# LEPR, Leptin receptor in Homo sapiens

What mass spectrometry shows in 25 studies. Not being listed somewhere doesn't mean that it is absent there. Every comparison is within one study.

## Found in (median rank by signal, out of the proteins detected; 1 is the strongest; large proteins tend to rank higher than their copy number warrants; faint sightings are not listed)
* CD34+ bone marrow cells | rank 480 of 4100 (1 study)
* meningioma | rank 960 of 2100 (1 study)
* lentoid bodies | rank 3000 of 8700 (1 study)
* bone marrow mesenchymal stromal cells | rank 2700 of 4800 (2 studies, 1600 to 3700)
* K562 cells | rank 3300 of 6400 (4 studies, 2700 to 5600)
* MEG-01 cells | rank 4100 of 7300 (2 studies, 3900 to 4400)
* synovial fibroblasts | rank 3900 of 6000 (1 study)
* SH-SY5Y cells | rank 4700 of 8400 (1 study)
* Flp-In 293 cells | rank 4600 of 7700 (1 study)
* iPSC-derived cardiomyocytes | rank 4200 of 6000 (1 study)

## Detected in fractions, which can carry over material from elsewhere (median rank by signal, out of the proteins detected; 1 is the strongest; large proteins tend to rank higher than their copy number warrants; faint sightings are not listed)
* U2OS cells, microtubule-enriched residue | rank 830 of 2800 (1 study)
* cerebral cortex, microvessels | rank 1400 of 6100 (1 study)

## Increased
* human A673 Ewing sarcoma cells with doxycycline-inducible EWSR1-FLI1 shRNA | doxycycline-induced EWSR1-FLI1 knockdown vs untreated | 1.7× (n=3)
* normal human dermal fibroblasts cultured in vitro | conversion into adipocyte-like cells vs non-converted fibroblasts | quantified only in Adipocyte-like (n=6)
* mitochondria isolated from human HEK293 cells | MG132 vs untreated, in wild type | 1.9× (n=3)
* human HEK293 cells | AOX expression in COX6B1 knockout vs COX6B1 knockout | 2.1× (n=3)
* human Huh7 hepatoma cells | 10 mM FAC vs untreated | 1.8× (n=4)
* lysosomes isolated by Lyso-IP from human K562 CRISPRi cells (total lysosomal extract) | MYLIP knockdown vs non-targeting control | 1.5× (n=3)
* lysosomes isolated by Lyso-IP from human K562 CRISPRi cells (total lysosomal extract) | ATP6V1E1 knockdown vs non-targeting control | 4.1× (n=3)

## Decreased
* FACS-sorted erythroid cells from in vitro differentiation of human CD34+ hematopoietic stem and progenitor cells | polychromatophilic stage vs late basophilic stage | 2.3× (n=4)
* human HEK293 cells | COX6B1 knockout vs wild type | 1.7× (n=3)
* human HEK293 cells | SDHA knockout vs control | 2.3× (n=3)
* human JMSU1 bladder cancer cells | erdafitinib-resistant vs parental | 2.4× (n=3)
* primary human kidney proximal tubular epithelial cells (hTECs) expanded in culture | TGF-β for 48 h (samples labelled tgfb_1ug) vs untreated | 1.4× (n=3)
* primary human kidney proximal tubular epithelial cells (hTECs) expanded in culture | TGF-β for 48 h (samples labelled tgfb_2ug) vs untreated | 1.5× (n=3)
* human SH-SY5Y neuroblastoma cells | differentiation for 10 days vs undifferentiated, wild type | 1.9× (n=3)